Title: Arabidopsis thaliana ENDO1 – Endonuclease 1

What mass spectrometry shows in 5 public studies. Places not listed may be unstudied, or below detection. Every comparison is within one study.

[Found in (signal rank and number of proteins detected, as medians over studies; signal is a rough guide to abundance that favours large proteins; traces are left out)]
• root	#2600 of 7600 (3 studies, 1900 to 3500)
• seed	#3100 of 7800 (1 study)
• leaf	#2600 of 4300 (1 study)